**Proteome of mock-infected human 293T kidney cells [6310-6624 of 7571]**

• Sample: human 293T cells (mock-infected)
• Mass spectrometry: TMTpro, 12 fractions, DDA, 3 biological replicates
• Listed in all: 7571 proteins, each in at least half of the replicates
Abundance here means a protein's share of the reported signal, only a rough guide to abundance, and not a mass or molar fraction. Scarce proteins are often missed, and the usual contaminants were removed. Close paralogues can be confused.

| rank | gene name | name | abundance (ppm) |
| --- | --- | --- | --- |
| 6310 | CLIP2 | CAP-Gly domain-containing linker protein 2 | 2.6 |
| 6311 | RNF10 | E3 ubiquitin-protein ligase RNF10 | 2.6 |
| 6312 | CAMKK2 | Calcium/calmodulin-dependent protein kinase kinase 2 | 2.6 |
| 6313 | CENPS | Centromere protein S | 2.6 |
| 6314 | CA12 | Carbonic anhydrase 12 | 2.6 |
| 6315 | CTSH | Pro-cathepsin H | 2.6 |
| 6316 | FBXO30 | F-box only protein 30 | 2.6 |
| 6317 | CRABP1 | Cellular retinoic acid-binding protein 1 | 2.6 |
| 6318 | RAD54B | DNA repair and recombination protein RAD54B | 2.6 |
| 6319 | RHPN2 | Rhophilin-2 | 2.6 |
| 6320 | GMIP | GEM-interacting protein | 2.6 |
| 6321 | RNF31 | E3 ubiquitin-protein ligase RNF31 | 2.6 |
| 6322 | SELENOK | Selenoprotein K | 2.6 |
| 6323 | CCDC91 | Coiled-coil domain-containing protein 91 | 2.6 |
| 6324 | ACVR1B | Activin receptor type-1B | 2.6 |
| 6325 | TBC1D2B | TBC1 domain family member 2B | 2.6 |
| 6326 | PEX16 | Peroxisomal membrane protein PEX16 | 2.6 |
| 6327 | ATP4A | Potassium-transporting ATPase alpha chain 1 | 2.6 |
| 6328 | PFDN5 | Prefoldin subunit 5 | 2.6 |
| 6329 | PTOV1 | Prostate tumor-overexpressed gene 1 protein | 2.6 |
| 6330 | PANK1 | Pantothenate kinase 1 | 2.6 |
| 6331 | CAMK4 | Calcium/calmodulin-dependent protein kinase type IV | 2.6 |
| 6332 | AEBP2 | Zinc finger protein AEBP2 | 2.6 |
| 6333 | RCOR3 | REST corepressor 3 | 2.6 |
| 6334 | GALC | Galactocerebrosidase | 2.6 |
| 6335 | CEBPG | CCAAT/enhancer-binding protein gamma | 2.6 |
| 6336 | GNA14 | Guanine nucleotide-binding protein subunit alpha-14 | 2.6 |
| 6337 | GREB1L | GREB1-like protein | 2.5 |
| 6338 | RNPC3 | RNA-binding region-containing protein 3 | 2.5 |
| 6339 | CDC42EP2 | Cdc42 effector protein 2 | 2.5 |
| 6340 | SNRNP35 | U11/U12 small nuclear ribonucleoprotein 35 kDa protein | 2.5 |
| 6341 | HUS1 | Checkpoint protein HUS1 | 2.5 |
| 6342 | DIP2C | Disco-interacting protein 2 homolog C | 2.5 |
| 6343 | IFT74 | Intraflagellar transport protein 74 homolog | 2.5 |
| 6344 | PDE8A | High affinity cAMP-specific and IBMX-insensitive 3',5'-cyclic phosphodiesterase 8A | 2.5 |
| 6345 | SH3PXD2A | SH3 and PX domain-containing protein 2A | 2.5 |
| 6346 | SENP2 | Sentrin-specific protease 2 | 2.5 |
| 6347 | PGM2L1 | Glucose 1,6-bisphosphate synthase | 2.5 |
| 6348 | TPGS1 | Tubulin polyglutamylase complex subunit 1 | 2.5 |
| 6349 | NAGA | Alpha-N-acetylgalactosaminidase | 2.5 |
| 6350 | LONRF2 | LON peptidase N-terminal domain and RING finger protein 2 | 2.5 |
| 6351 | FBXL18 | F-box/LRR-repeat protein 18 | 2.5 |
| 6352 | C2orf69 | Mitochondrial protein C2orf69 | 2.5 |
| 6353 | FGD4 | FYVE, RhoGEF and PH domain-containing protein 4 | 2.5 |
| 6354 | TCEA3 | Transcription elongation factor A protein 3 | 2.5 |
| 6355 | GLTP | Glycolipid transfer protein | 2.5 |
| 6356 | KRAS | GTPase KRas | 2.5 |
| 6357 | TRAPPC13 | Trafficking protein particle complex subunit 13 | 2.5 |
| 6358 | SNAPC3 | snRNA-activating protein complex subunit 3 | 2.5 |
| 6359 | IQCB1 | IQ calmodulin-binding motif-containing protein 1 | 2.5 |
| 6360 | FAM89A | Protein FAM89A | 2.5 |
| 6361 | IFRD2 | Interferon-related developmental regulator 2 | 2.5 |
| 6362 | MTRF1 | Peptide chain release factor 1, mitochondrial | 2.5 |
| 6363 | EPS8L3 | Epidermal growth factor receptor kinase substrate 8-like protein 3 | 2.5 |
| 6364 | EPS8L2 | Epidermal growth factor receptor kinase substrate 8-like protein 2 | 2.5 |
| 6365 | CEP76 | Centrosomal protein of 76 kDa | 2.5 |
| 6366 | AFF1 | AF4/FMR2 family member 1 | 2.5 |
| 6367 | RAB3A | Ras-related protein Rab-3A | 2.5 |
| 6368 | JUNB | Transcription factor JunB | 2.5 |
| 6369 | USP20 | Ubiquitin carboxyl-terminal hydrolase 20 | 2.5 |
| 6370 | PPP2CB | Serine/threonine-protein phosphatase 2A catalytic subunit beta isoform | 2.5 |
| 6371 | ABCA1 | Phospholipid-transporting ATPase ABCA1 | 2.5 |
| 6372 | CHMP4C | Charged multivesicular body protein 4c | 2.5 |
| 6373 | PKD2 | Polycystin-2 | 2.5 |
| 6374 | BIN3 | Bridging integrator 3 | 2.4 |
| 6375 | PAN2 | PAN2-PAN3 deadenylation complex catalytic subunit PAN2 | 2.4 |
| 6376 | ZNF740 | Zinc finger protein 740 | 2.4 |
| 6377 | JUN | Transcription factor Jun | 2.4 |
| 6378 | P4HTM | Transmembrane prolyl 4-hydroxylase | 2.4 |
| 6379 | R3HCC1L | Coiled-coil domain-containing protein R3HCC1L | 2.4 |
| 6380 | CTDSP1 | Carboxy-terminal domain RNA polymerase II polypeptide A small phosphatase 1 | 2.4 |
| 6381 | SREK1IP1 | Protein SREK1IP1 | 2.4 |
| 6382 | CHPF | Chondroitin sulfate synthase 2 | 2.4 |
| 6383 | TBC1D7 | TBC1 domain family member 7 | 2.4 |
| 6384 | METTL17 | Ribosome assembly protein METTL17, mitochondrial | 2.4 |
| 6385 | SLC25A29 | Mitochondrial basic amino acids transporter | 2.4 |
| 6386 | SGCE | Epsilon-sarcoglycan | 2.4 |
| 6387 | SNX13 | Sorting nexin-13 | 2.4 |
| 6388 | ATF6 | Cyclic AMP-dependent transcription factor ATF-6 alpha | 2.4 |
| 6389 | CEP250 | Centrosome-associated protein CEP250 | 2.4 |
| 6390 | PEX12 | Peroxisome assembly protein 12 | 2.4 |
| 6391 | CINP | Cyclin-dependent kinase 2-interacting protein | 2.4 |
| 6392 | C9orf40 | Uncharacterized protein C9orf40 | 2.4 |
| 6393 | TPRKB | EKC/KEOPS complex subunit TPRKB | 2.4 |
| 6394 | GPR108 | Protein GPR108 | 2.4 |
| 6395 | TMEM179B | Transmembrane protein 179B | 2.4 |
| 6396 | COX16 | Cytochrome c oxidase assembly protein COX16 homolog, mitochondrial | 2.4 |
| 6397 | KLRG2 | Killer cell lectin-like receptor subfamily G member 2 | 2.4 |
| 6398 | MLST8 | Target of rapamycin complex subunit LST8 | 2.4 |
| 6399 | CLDN1 | Claudin-1 | 2.4 |
| 6400 | KMT2C | Histone-lysine N-methyltransferase 2C | 2.4 |
| 6401 | ELL2 | RNA polymerase II elongation factor ELL2 | 2.4 |
| 6402 | DDHD1 | Phospholipase DDHD1 | 2.4 |
| 6403 | NOCT | Nocturnin | 2.4 |
| 6404 | AMPH | Amphiphysin | 2.4 |
| 6405 | JARID2 | Protein Jumonji | 2.4 |
| 6406 | MYD88 | Myeloid differentiation primary response protein MyD88 | 2.4 |
| 6407 | HPS5 | BLOC-2 complex member HPS5 | 2.4 |
| 6408 | TBX2 | T-box transcription factor TBX2 | 2.4 |
| 6409 | SLC30A10 | Calcium/manganese antiporter SLC30A10 | 2.4 |
| 6410 | PRKD1 | Serine/threonine-protein kinase D1 | 2.4 |
| 6411 | HOXB6 | Homeobox protein Hox-B6 | 2.4 |
| 6412 | SETX | Probable helicase senataxin | 2.4 |
| 6413 | SERPINB2 | Plasminogen activator inhibitor 2 | 2.4 |
| 6414 | UAP1L1 | UDP-N-acetylhexosamine pyrophosphorylase-like protein 1 | 2.4 |
| 6415 | JMJD1C | Probable JmjC domain-containing histone demethylation protein 2C | 2.4 |
| 6416 | TUBGCP6 | Gamma-tubulin complex component 6 | 2.4 |
| 6417 | SLC25A44 | Solute carrier family 25 member 44 | 2.4 |
| 6418 | ZZZ3 | ZZ-type zinc finger-containing protein 3 | 2.3 |
| 6419 | HJURP | Holliday junction recognition protein | 2.3 |
| 6420 | RFWD3 | E3 ubiquitin-protein ligase RFWD3 | 2.3 |
| 6421 | ZNF777 | Zinc finger protein 777 | 2.3 |
| 6422 | HOXD11 | Homeobox protein Hox-D11 | 2.3 |
| 6423 | PITX2 | Pituitary homeobox 2 | 2.3 |
| 6424 | TOM1L1 | TOM1-like protein 1 | 2.3 |
| 6425 | CCDC69 | Coiled-coil domain-containing protein 69 | 2.3 |
| 6426 | BCL9L | B-cell CLL/lymphoma 9-like protein | 2.3 |
| 6427 | SMYD2 | N-lysine methyltransferase SMYD2 | 2.3 |
| 6428 | SCAPER | S phase cyclin A-associated protein in the endoplasmic reticulum | 2.3 |
| 6429 | IER3IP1 | Immediate early response 3-interacting protein 1 | 2.3 |
| 6430 | PRKCZ | Protein kinase C zeta type | 2.3 |
| 6431 | FAM193B | Protein FAM193B | 2.3 |
| 6432 | KIFC3 | Kinesin-like protein KIFC3 | 2.3 |
| 6433 | WDCP | WD repeat and coiled-coil-containing protein | 2.3 |
| 6434 | SMARCD3 | SWI/SNF-related matrix-associated actin-dependent regulator of chromatin subfamily D member 3 | 2.3 |
| 6435 | FAM50B | Protein FAM50B | 2.3 |
| 6436 | NAV1 | Neuron navigator 1 | 2.3 |
| 6437 | DMAC2 | Distal membrane-arm assembly complex protein 2 | 2.3 |
| 6438 | ABCD1 | ATP-binding cassette sub-family D member 1 | 2.3 |
| 6439 | SLC6A9 | Sodium- and chloride-dependent glycine transporter 1 | 2.3 |
| 6440 | SULT1A4 | Sulfotransferase 1A4 | 2.3 |
| 6441 | ABL2 | Tyrosine-protein kinase ABL2 | 2.3 |
| 6442 | LRP6 | Low-density lipoprotein receptor-related protein 6 | 2.3 |
| 6443 | ELF1 | ETS-related transcription factor Elf-1 | 2.3 |
| 6444 | TRIM21 | E3 ubiquitin-protein ligase TRIM21 | 2.3 |
| 6445 | RFXAP | Regulatory factor X-associated protein | 2.3 |
| 6446 | RHOBTB3 | Rho-related BTB domain-containing protein 3 | 2.3 |
| 6447 | VPS37A | Vacuolar protein sorting-associated protein 37A | 2.3 |
| 6448 | COLGALT2 | Procollagen galactosyltransferase 2 | 2.3 |
| 6449 | HERPUD1 | Homocysteine-responsive endoplasmic reticulum-resident ubiquitin-like domain member 1 protein | 2.3 |
| 6450 | AFG1L | AFG1-like ATPase | 2.3 |
| 6451 | LZTR1 | Leucine-zipper-like transcriptional regulator 1 | 2.3 |
| 6452 | INPP4A | Inositol polyphosphate-4-phosphatase type I A | 2.3 |
| 6453 | CASP8AP2 | CASP8-associated protein 2 | 2.3 |
| 6454 | FOXP2 | Forkhead box protein P2 | 2.3 |
| 6455 | ADIPOR1 | Adiponectin receptor protein 1 | 2.3 |
| 6456 | BANP | Protein BANP | 2.3 |
| 6457 | TMEM185B | Transmembrane protein 185B | 2.2 |
| 6458 | CAMSAP3 | Calmodulin-regulated spectrin-associated protein 3 | 2.2 |
| 6459 | SNX7 | Sorting nexin-7 | 2.2 |
| 6460 | LYSMD1 | LysM and putative peptidoglycan-binding domain-containing protein 1 | 2.2 |
| 6461 | CTU1 | Cytoplasmic tRNA 2-thiolation protein 1 | 2.2 |
| 6462 | LAMB3 | Laminin subunit beta-3 | 2.2 |
| 6463 | GORAB | RAB6-interacting golgin | 2.2 |
| 6464 | ABL1 | Tyrosine-protein kinase ABL1 | 2.2 |
| 6465 | RAB30 | Ras-related protein Rab-30 | 2.2 |
| 6466 | LRIG3 | Leucine-rich repeats and immunoglobulin-like domains protein 3 | 2.2 |
| 6467 | CACNA2D1 | Voltage-dependent calcium channel subunit alpha-2/delta-1 | 2.2 |
| 6468 | DENND6A | Protein DENND6A | 2.2 |
| 6469 | SNX8 | Sorting nexin-8 | 2.2 |
| 6470 | CHSY1 | Chondroitin sulfate synthase 1 | 2.2 |
| 6471 | TMEM94 | Transmembrane protein 94 | 2.2 |
| 6472 | ATL1 | Atlastin-1 | 2.2 |
| 6473 | SNX15 | Sorting nexin-15 | 2.2 |
| 6474 | EFNA1 | Ephrin-A1 | 2.2 |
| 6475 | FPGS | Folylpolyglutamate synthase, mitochondrial | 2.2 |
| 6476 | FBXO21 | F-box only protein 21 | 2.2 |
| 6477 | MED22 | Mediator of RNA polymerase II transcription subunit 22 | 2.2 |
| 6478 | CCDC186 | Coiled-coil domain-containing protein 186 | 2.2 |
| 6479 | RPUSD4 | Pseudouridylate synthase RPUSD4, mitochondrial | 2.2 |
| 6480 | UNC119 | Protein unc-119 homolog A | 2.2 |
| 6481 | COP1 | E3 ubiquitin-protein ligase COP1 | 2.2 |
| 6482 | ZNHIT3 | Zinc finger HIT domain-containing protein 3 | 2.2 |
| 6483 | TNRC18 | Trinucleotide repeat-containing gene 18 protein | 2.2 |
| 6484 | SH3GL3 | Endophilin-A3 | 2.2 |
| 6485 | ASB6 | Ankyrin repeat and SOCS box protein 6 | 2.2 |
| 6486 | ALAD | Delta-aminolevulinic acid dehydratase | 2.2 |
| 6487 | SLC25A42 | Mitochondrial coenzyme A transporter SLC25A42 | 2.2 |
| 6488 | PHF20L1 | PHD finger protein 20-like protein 1 | 2.2 |
| 6489 | PPP3CB | Serine/threonine-protein phosphatase 2B catalytic subunit beta isoform | 2.2 |
| 6490 | SEC14L1 | SEC14-like protein 1 | 2.2 |
| 6491 | ENOSF1 | Mitochondrial enolase superfamily member 1 | 2.2 |
| 6492 | TPPP | Tubulin polymerization-promoting protein | 2.2 |
| 6493 | ZNF316 | Zinc finger protein 316 | 2.2 |
| 6494 | GEMIN7 | Gem-associated protein 7 | 2.2 |
| 6495 | SNX24 | Sorting nexin-24 | 2.2 |
| 6496 | CARD19 | Caspase recruitment domain-containing protein 19 | 2.2 |
| 6497 | SESN1 | Sestrin-1 | 2.1 |
| 6498 | PPP1R3D | Protein phosphatase 1 regulatory subunit 3D | 2.1 |
| 6499 | NLRX1 | NLR family member X1 | 2.1 |
| 6500 | TRIM11 | E3 ubiquitin-protein ligase TRIM11 | 2.1 |
| 6501 | RFLNB | Refilin-B | 2.1 |
| 6502 | ERN1 | Serine/threonine-protein kinase/endoribonuclease IRE1 | 2.1 |
| 6503 | ANGEL2 | Protein angel homolog 2 | 2.1 |
| 6504 | GDPGP1 | GDP-D-glucose phosphorylase 1 | 2.1 |
| 6505 | EMSY | BRCA2-interacting transcriptional repressor EMSY | 2.1 |
| 6506 | NCOR2 | Nuclear receptor corepressor 2 | 2.1 |
| 6507 | R3HCC1 | R3H and coiled-coil domain-containing protein 1 | 2.1 |
| 6508 | GET1 | Guided entry of tail-anchored proteins factor 1 | 2.1 |
| 6509 | MOCOS | Molybdenum cofactor sulfurase | 2.1 |
| 6510 | RNF13 | E3 ubiquitin-protein ligase RNF13 | 2.1 |
| 6511 | PHACTR2 | Phosphatase and actin regulator 2 | 2.1 |
| 6512 | AKR1C3 | Aldo-keto reductase family 1 member C3 | 2.1 |
| 6513 | DENND4C | DENN domain-containing protein 4C | 2.1 |
| 6514 | MAP7D2 | MAP7 domain-containing protein 2 | 2.1 |
| 6515 | SLF2 | SMC5-SMC6 complex localization factor protein 2 | 2.1 |
| 6516 | ENTPD4 | Ectonucleoside triphosphate diphosphohydrolase 4 | 2.1 |
| 6517 | PRXL2C | Peroxiredoxin-like 2C | 2.1 |
| 6518 | MTERF1 | Transcription termination factor 1, mitochondrial | 2.1 |
| 6519 | C1orf122 | Uncharacterized protein C1orf122 | 2.1 |
| 6520 | MAP3K2 | Mitogen-activated protein kinase kinase kinase 2 | 2.1 |
| 6521 | MAD2L1BP | MAD2L1-binding protein | 2.1 |
| 6522 | SMIM20 | Small integral membrane protein 20 | 2.1 |
| 6523 | ZNF277 | Zinc finger protein 277 | 2.1 |
| 6524 | EVI5 | Ecotropic viral integration site 5 protein homolog | 2.1 |
| 6525 | STAT2 | Signal transducer and activator of transcription 2 | 2.1 |
| 6526 | CCDC85B | Coiled-coil domain-containing protein 85B | 2.1 |
| 6527 | RALGPS2 | Ras-specific guanine nucleotide-releasing factor RalGPS2 | 2.1 |
| 6528 | TSPAN18 | Tetraspanin-18 | 2.1 |
| 6529 | SNX11 | Sorting nexin-11 | 2.1 |
| 6530 | DOLK | Dolichol kinase | 2.1 |
| 6531 | USP37 | Ubiquitin carboxyl-terminal hydrolase 37 | 2.1 |
| 6532 | PPP1R15B | Protein phosphatase 1 regulatory subunit 15B | 2.1 |
| 6533 | ZBTB5 | Zinc finger and BTB domain-containing protein 5 | 2.1 |
| 6534 | RBM41 | RNA-binding protein 41 | 2.1 |
| 6535 | LAGE3 | EKC/KEOPS complex subunit LAGE3 | 2.1 |
| 6536 | SLC26A11 | Sodium-independent sulfate anion transporter | 2.1 |
| 6537 | HS6ST2 | Heparan-sulfate 6-O-sulfotransferase 2 | 2.1 |
| 6538 | MED19 | Mediator of RNA polymerase II transcription subunit 19 | 2.1 |
| 6539 | RAP2C | Ras-related protein Rap-2c | 2.1 |
| 6540 | ZNF639 | Zinc finger protein 639 | 2.1 |
| 6541 | TLE1 | Transducin-like enhancer protein 1 | 2.1 |
| 6542 | KHNYN | Protein KHNYN | 2.1 |
| 6543 | GTSF1 | Gametocyte-specific factor 1 | 2.1 |
| 6544 | VPS54 | Vacuolar protein sorting-associated protein 54 | 2.1 |
| 6545 | ARHGAP39 | Rho GTPase-activating protein 39 | 2.1 |
| 6546 | MIB1 | E3 ubiquitin-protein ligase MIB1 | 2.1 |
| 6547 | TRMT11 | tRNA (guanine(10)-N(2))-methyltransferase TRMT11 | 2.1 |
| 6548 | NAGPA | N-acetylglucosamine-1-phosphodiester alpha-N-acetylglucosaminidase | 2.1 |
| 6549 | SERPINA5 | Plasma serine protease inhibitor | 2 |
| 6550 | CAPG | Macrophage-capping protein | 2 |
| 6551 | MTSS2 | Protein MTSS 2 | 2 |
| 6552 | CCDC90B | Coiled-coil domain-containing protein 90B, mitochondrial | 2 |
| 6553 | WDR35 | WD repeat-containing protein 35 | 2 |
| 6554 | PPTC7 | Protein phosphatase PTC7 homolog | 2 |
| 6555 | TRAPPC10 | Trafficking protein particle complex subunit 10 | 2 |
| 6556 | IPO13 | Importin-13 | 2 |
| 6557 | ADGRA3 | Adhesion G protein-coupled receptor A3 | 2 |
| 6558 | GPC4 | Glypican-4 | 2 |
| 6559 | TCTN3 | Tectonic-3 | 2 |
| 6560 | WLS | Protein wntless homolog | 2 |
| 6561 | KMT5B | Histone-lysine N-methyltransferase KMT5B | 2 |
| 6562 | HOOK2 | Protein Hook homolog 2 | 2 |
| 6563 | C15orf61 | Uncharacterized protein C15orf61 | 2 |
| 6564 | MAFG | Transcription factor MafG | 2 |
| 6565 | CEP128 | Centrosomal protein of 128 kDa | 2 |
| 6566 | IFT140 | Intraflagellar transport protein 140 homolog | 2 |
| 6567 | C6orf89 | Bombesin receptor-activated protein C6orf89 | 2 |
| 6568 | ADAT3 | Probable inactive tRNA-specific adenosine deaminase-like protein 3 | 2 |
| 6569 | ZCCHC4 | rRNA N(6)-adenosine-methyltransferase ZCCHC4 | 2 |
| 6570 | EEF1AKMT2 | EEF1A lysine methyltransferase 2 | 2 |
| 6571 | REST | RE1-silencing transcription factor | 2 |
| 6572 | TMEM128 | Transmembrane protein 128 | 2 |
| 6573 | ANKRD40 | Ankyrin repeat domain-containing protein 40 | 2 |
| 6574 | AP4B1 | AP-4 complex subunit beta-1 | 2 |
| 6575 | SLC26A2 | Sulfate transporter | 2 |
| 6576 | ACTL8 | Actin-like protein 8 | 2 |
| 6577 | STK33 | Serine/threonine-protein kinase 33 | 2 |
| 6578 | SUCO | SUN domain-containing ossification factor | 2 |
| 6579 | SKIL | Ski-like protein | 2 |
| 6580 | ACTN2 | Alpha-actinin-2 | 2 |
| 6581 | FAM193A | Protein FAM193A | 2 |
| 6582 | AMOTL2 | Angiomotin-like protein 2 | 2 |
| 6583 | TSEN2 | tRNA-splicing endonuclease subunit Sen2 | 2 |
| 6584 | ZHX3 | Zinc fingers and homeoboxes protein 3 | 2 |
| 6585 | ANKRD12 | Ankyrin repeat domain-containing protein 12 | 2 |
| 6586 | ABCC10 | ATP-binding cassette sub-family C member 10 | 2 |
| 6587 | MGAT4A | Alpha-1,3-mannosyl-glycoprotein 4-beta-N-acetylglucosaminyltransferase A | 2 |
| 6588 | PODXL2 | Podocalyxin-like protein 2 | 2 |
| 6589 | PHF12 | PHD finger protein 12 | 2 |
| 6590 | MED11 | Mediator of RNA polymerase II transcription subunit 11 | 2 |
| 6591 | AMOTL1 | Angiomotin-like protein 1 | 2 |
| 6592 | B4GALT3 | Beta-1,4-galactosyltransferase 3 | 2 |
| 6593 | CCHCR1 | Coiled-coil alpha-helical rod protein 1 | 2 |
| 6594 | MAPRE3 | Microtubule-associated protein RP/EB family member 3 | 2 |
| 6595 | SLC6A6 | Sodium- and chloride-dependent taurine transporter | 2 |
| 6596 | RAB6B | Ras-related protein Rab-6B | 2 |
| 6597 | BACH1 | Transcription regulator protein BACH1 | 1.9 |
| 6598 | DOCK5 | Dedicator of cytokinesis protein 5 | 1.9 |
| 6599 | PGK2 | Phosphoglycerate kinase 2 | 1.9 |
| 6600 | DYSF | Dysferlin | 1.9 |
| 6601 | KDM5B | Lysine-specific demethylase 5B | 1.9 |
| 6602 | FOXO3 | Forkhead box protein O3 | 1.9 |
| 6603 | SLC27A1 | Long-chain fatty acid transport protein 1 | 1.9 |
| 6604 | ZBED4 | Zinc finger BED domain-containing protein 4 | 1.9 |
| 6605 | ZNF8 | Zinc finger protein 8 | 1.9 |
| 6606 | TADA2A | Transcriptional adapter 2-alpha | 1.9 |
| 6607 | SOX5 | Transcription factor SOX-5 | 1.9 |
| 6608 | POF1B | Protein POF1B | 1.9 |
| 6609 | FRS2 | Fibroblast growth factor receptor substrate 2 | 1.9 |
| 6610 | KMT5A | N-lysine methyltransferase KMT5A | 1.9 |
| 6611 | KDM8 | Bifunctional peptidase and arginyl-hydroxylase JMJD5 | 1.9 |
| 6612 | STMN3 | Stathmin-3 | 1.9 |
| 6613 | SESTD1 | SEC14 domain and spectrin repeat-containing protein 1 | 1.9 |
| 6614 | E4F1 | Transcription factor E4F1 | 1.9 |
| 6615 | SPAG1 | Sperm-associated antigen 1 | 1.9 |
| 6616 | RILPL1 | RILP-like protein 1 | 1.9 |
| 6617 | CLK2 | Dual specificity protein kinase CLK2 | 1.9 |
| 6618 | NFX1 | Transcriptional repressor NF-X1 | 1.9 |
| 6619 | MAT1A | S-adenosylmethionine synthase isoform type-1 | 1.9 |
| 6620 | LRP10 | Low-density lipoprotein receptor-related protein 10 | 1.9 |
| 6621 | TNRC6C | Trinucleotide repeat-containing gene 6C protein | 1.9 |
| 6622 | GRB14 | Growth factor receptor-bound protein 14 | 1.9 |
| 6623 | GALK2 | N-acetylgalactosamine kinase | 1.9 |
| 6624 | DNLZ | DNL-type zinc finger protein | 1.9 |